**Phosphoacetylglucosamine mutase (nst) in Drosophila melanogaster**

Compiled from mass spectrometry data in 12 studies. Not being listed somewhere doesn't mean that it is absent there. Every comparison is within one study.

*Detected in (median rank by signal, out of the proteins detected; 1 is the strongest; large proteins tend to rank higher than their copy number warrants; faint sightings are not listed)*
  S2R+ cells [#1100 of 4200 (1 study)]
  midgut [#700 of 1400 (3 studies, 590 to 930)]
  larva [#1300 of 5100 (2 studies, 1300 to 1400)]
  prepupa [#1700 of 6900 (1 study)]
  head [#1900 of 5300 (3 studies, 1600 to 1900)]

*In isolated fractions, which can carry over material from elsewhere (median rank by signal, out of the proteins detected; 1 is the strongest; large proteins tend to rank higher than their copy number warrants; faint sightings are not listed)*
  L2-4 cells, cytoplasm [#870 of 3300 (1 study)]

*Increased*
  P. entomophila infection (16 h) vs uninfected [dissected guts of adult female Drosophila melanogaster]: 1.6x (n=5)

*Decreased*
  salm knockdown vs wild type [indirect flight muscles of adult Drosophila melanogaster]: 1.5x (n=2)